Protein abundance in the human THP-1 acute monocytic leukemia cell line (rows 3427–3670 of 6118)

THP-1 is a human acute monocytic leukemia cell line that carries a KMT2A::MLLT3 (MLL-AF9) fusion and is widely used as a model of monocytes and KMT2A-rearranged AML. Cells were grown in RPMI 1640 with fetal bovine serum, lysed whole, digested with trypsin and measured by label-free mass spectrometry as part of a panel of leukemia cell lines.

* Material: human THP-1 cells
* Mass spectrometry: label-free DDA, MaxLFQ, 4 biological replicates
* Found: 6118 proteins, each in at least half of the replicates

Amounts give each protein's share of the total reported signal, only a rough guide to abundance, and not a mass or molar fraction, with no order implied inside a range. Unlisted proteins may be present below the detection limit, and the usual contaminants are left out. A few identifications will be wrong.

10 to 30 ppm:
ACSF3 [Q4G176]; AGT [P01019]; ANKRD27 [Q96NW4]; ANKRD28 [O15084]; ANKRD35 [Q8N283]; ARFGAP3 [Q9NP61]; ARL1 [P40616]; ARRB1 [P49407]; ASAH1 [Q13510]; ATP6AP2 [O75787]; AURKA [O14965]; BAIAP2 [Q9UQB8]; BCKDHB [P21953]; BCS1L [Q9Y276]; BMP8B/BMP8A [P34820]; BUB1B [O60566]; C19orf25 [Q9UFG5]; C19orf53 [Q9UNZ5]; CARD8 [Q9Y2G2]; CBFA2T2 [O43439]; CBR3 [O75828]; CCDC134 [Q9H6E4]; CCDC137 [Q6PK04]; CCDC97 [Q96F63]; CCZ1/CCZ1B [P86791]; CD180 [Q99467]; CD300A [Q9UGN4]; CD47 [Q08722]; CD53 [P19397].
CD9 [P21926]; CDK13 [Q14004]; CENPE [Q02224]; CENPV [Q7Z7K6]; CEP85 [Q6P2H3]; CEP97 [Q8IW35]; CFAP20 [Q9Y6A4]; CFDP1 [Q9UEE9]; CHD7 [Q9P2D1]; CHEK1 [O14757]; CHMP4A [Q9BY43]; CHMP7 [Q8WUX9]; CLCC1 [Q96S66]; CLK1 [P49759]; CNNM4 [Q6P4Q7]; COQ5 [Q5HYK3]; COX20 [Q5RI15]; COX7B [P24311]; CST3 [P01034]; CYB5R1 [Q9UHQ9]; CYBC1 [Q9BQA9]; DCTD [P32321]; DCTN3 [O75935]; DCTN4 [Q9UJW0]; DEGS1 [O15121]; DLGAP5 [Q15398]; DNAJC17 [Q9NVM6]; DOP1B [Q9Y3R5]; DPH5 [Q9H2P9].
DYSF [O75923]; EHBP1L1 [Q8N3D4]; EIF4E2 [O60573]; EIPR1 [Q53HC9]; EML3 [Q32P44]; EPN1 [Q9Y6I3]; ERI1 [Q8IV48]; EXOSC2 [Q13868]; FAM32A [Q9Y421]; FES [P07332]; FLYWCH2 [Q96CP2]; FMR1 [Q06787]; FOXP1 [Q9H334]; FUCA1 [P04066]; FUCA2 [Q9BTY2]; GALE [Q14376]; GGA3 [Q9NZ52]; GINS4 [Q9BRT9]; GLIPR2 [Q9H4G4]; GLMP [Q8WWB7]; GNAQ [P50148]; GPCPD1 [Q9NPB8]; GSE1 [Q14687]; HARS2 [P49590]; HAUS6 [Q7Z4H7]; HDAC4 [P56524]; HIKESHI [Q53FT3]; HIRIP3 [Q9BW71]; IER3IP1 [Q9Y5U9].
IGBP1 [P78318]; IMP3 [Q9NV31]; INTS14 [Q96SY0]; ISOC1 [Q96CN7]; ISOC2 [Q96AB3]; ITGB5 [P18084]; JAGN1 [Q8N5M9]; KIAA1143 [Q96AT1]; KIAA2013 [Q8IYS2]; KMT2D [O14686]; KNOP1 [Q1ED39]; L3MBTL2 [Q969R5]; LACTB [P83111]; LIMD1 [Q9UGP4]; LMAN2L [Q9H0V9]; LPCAT3 [Q6P1A2]; LSM14B [Q9BX40]; MAEA [Q7L5Y9]; MAP7D3 [Q8IWC1]; MAPK3 [P27361]; MARS2 [Q96GW9]; MBD4 [O95243]; MCEMP1 [Q8IX19]; METTL1 [Q9UBP6]; MFSD1 [Q9H3U5]; MRPL16 [Q9NX20]; MRPL18 [Q9H0U6]; MRPL2 [Q5T653]; MRPL23 [Q16540].
MRPL24 [Q96A35]; MRPL27 [Q9P0M9]; MRPL40 [Q9NQ50]; MRPL42 [Q9Y6G3]; MRPL48 [Q96GC5]; MRPS15 [P82914]; MRPS24 [Q96EL2]; MRPS28 [Q9Y2Q9]; MSH3 [P20585]; MT-ATP6 [P00846]; MT-ATP8 [P03928]; MT-CO1 [P00395]; MTARC1 [Q5VT66]; MTCH1 [Q9NZJ7]; MVD [P53602]; MYADM [Q96S97]; MYD88 [Q99836]; MYOF [Q9NZM1]; NAB2 [Q15742]; NCAPH2 [Q6IBW4]; NCF2 [P19878]; NCKIPSD [Q9NZQ3]; NCOR2 [Q9Y618]; NDUFAF2 [Q8N183]; NDUFAF3 [Q9BU61]; NDUFB3 [O43676]; NFYC [Q13952]; NGDN [Q8NEJ9]; NLRP2 [Q9NX02].
NOP53 [Q9NZM5]; NSUN4 [Q96CB9]; NTMT1 [Q9BV86]; NUDCD3 [Q8IVD9]; NUDT4 [Q9NZJ9]; OTULIN [Q96BN8]; PAAF1 [Q9BRP4]; PAK1IP1 [Q9NWT1]; PAN3 [Q58A45]; PAXBP1 [Q9Y5B6]; PCBD1 [P61457]; PHAX [Q9H814]; PHF10 [Q8WUB8]; PI4KB [Q9UBF8]; PIAS1 [O75925]; PIN4 [Q9Y237]; POGLUT3 [Q7Z4H8]; POLR1F [Q3B726]; POLR1G [O15446]; POLR2D [O15514]; POLR3A [O14802]; POLR3C [Q9BUI4]; PPM1B [O75688]; PREPL [Q4J6C6]; QNG1 [Q5T6V5]; QRSL1 [Q9H0R6]; RAB13 [P51153]; RAB8B [Q92930]; RABEP2 [Q9H5N1].
RABL3 [Q5HYI8]; RBBP5 [Q15291]; RCL1 [Q9Y2P8]; RDH13 [Q8NBN7]; RMDN1 [Q96DB5]; RP2 [O75695]; RPL37 [P61927]; RXRB [P28702]; SCD [O00767]; SCO1 [O75880]; SCRN3 [Q0VDG4]; SDE2 [Q6IQ49]; SDHC [Q99643]; SEC23A [Q15436]; SERINC1 [Q9NRX5]; SETDB1 [Q15047]; SFXN4 [Q6P4A7]; SLC27A2 [O14975]; SLC2A5 [P22732]; SLC35B2 [Q8TB61]; SLC38A2 [Q96QD8]; SLU7 [O95391]; SMN1 [Q16637]; SNAPIN [O95295]; SNUPN [O95149]; SPAG7 [O75391]; STK11IP [Q8N1F8]; STX5 [Q13190]; SURF6 [O75683].
SYAP1 [Q96A49]; SYNE1 [Q8NF91]; SZRD1 [Q7Z422]; TATDN1 [Q6P1N9]; TBC1D13 [Q9NVG8]; TBC1D23 [Q9NUY8]; TBC1D9B [Q66K14]; TBCC [Q15814]; TDP1 [Q9NUW8]; TLR2 [O60603]; TMBIM6 [P55061]; TMEM167A [Q8TBQ9]; TMF1 [P82094]; TNKS1BP1 [Q9C0C2]; TOX4 [O94842]; TRAF2 [Q12933]; TRAPPC11 [Q7Z392]; TRAPPC12 [Q8WVT3]; TRMT61A [Q96FX7]; TSC22D4 [Q9Y3Q8]; TTC5 [Q8N0Z6]; TXLNG [Q9NUQ3]; UBAC2 [Q8NBM4]; UBE2A [P49459]; UBE2G1 [P62253]; UBFD1 [O14562]; UQCC2 [Q9BRT2]; USF1 [P22415]; USP3 [Q9Y6I4].
USP32 [Q8NFA0]; VAC14 [Q08AM6]; VAMP7 [P51809]; VAV3 [Q9UKW4]; VPS13A [Q96RL7]; XPO6 [Q96QU8]; YEATS4 [O95619]; YTHDC2 [Q9H6S0]; ZCCHC3 [Q9NUD5]; ZNF148 [Q9UQR1]; ZNF574 [Q6ZN55]; ZNF830 [Q96NB3].